== Aqp8 Aquaporin-8, Mus musculus [P56404] ==

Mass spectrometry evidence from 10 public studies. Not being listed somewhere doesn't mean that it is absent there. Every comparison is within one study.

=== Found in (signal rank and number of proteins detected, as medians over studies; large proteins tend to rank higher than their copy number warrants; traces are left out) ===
- hepatocytes — rank 2500 of 7100 (2 studies, 1200 to 3700)
- testis — rank 3000 of 8400 (1 study)
- colon — rank 4200 of 8800 (1 study)

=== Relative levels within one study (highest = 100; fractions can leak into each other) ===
- liver 100, brain 11, kidney 8

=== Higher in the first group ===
- C. rodentium-attached vs non-attached cells, wild-type infection at 6 dpi [EpCAM+ colonic epithelial cells sorted from distal colon of C57BL/6 mice]: 2.2× (n=3)
- C. rodentium-attached vs non-attached cells, CRM12 infection at 6 dpi [EpCAM+ colonic epithelial cells sorted from distal colon of C57BL/6 mice]: 2.2× (n=3)

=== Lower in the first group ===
- Compound 27 Elovl1 inhibitor (7 days) vs vehicle [membrane fraction of bone marrow cells from INR leukemic mice co-cultured with bone marrow endothelial cells]: 1.6× (n=3)
- wild-type C. rodentium-attached cells (6 dpi) vs uninfected [EpCAM+ colonic epithelial cells sorted from distal colon of C57BL/6 mice]: 2× (n=3)
- CRM12 C. rodentium-attached cells (6 dpi) vs uninfected [EpCAM+ colonic epithelial cells sorted from distal colon of C57BL/6 mice]: 1.3× (n=3)
- cyclopiazonic acid (36 h) vs untreated [cranial motor neurons induced from mouse embryonic stem cells]: 1.7× (n=2)
- deprescribed polypharmacy vs continued polypharmacy [liver of aged male C57BL/6J mice]: 2.5× (n=8)
- cold (5 °C) vs thermoneutral (30 °C), 3 weeks [liver of male C57BL/6J mice]: 2.8× (n=8)

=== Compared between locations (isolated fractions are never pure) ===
- liver vs brain [Mus musculus]: 9.1× higher (n=2)